== PF3D7_1014300 (SPRY domain-containing protein, putative), Plasmodium falciparum [Q8IJQ2] ==

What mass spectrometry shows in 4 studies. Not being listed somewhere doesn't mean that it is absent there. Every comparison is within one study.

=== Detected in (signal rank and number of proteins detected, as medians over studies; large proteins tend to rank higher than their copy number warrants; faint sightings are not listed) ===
cultured cells — rank 1400 of 3800 (2 studies, 730 to 2100)
gametocytes — rank 1500 of 4300 (1 study)
stage V gametocytes — rank 1200 of 2300 (1 study)
asexual blood stage (Plasmodium falciparum with Homo sapiens) — rank 4000 of 5900 (1 study)

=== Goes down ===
Plasmodium falciparum parasites in cultured human red blood cells, whole cell lysate; GID1 knockout vs wild type: 5.3-fold (n=5)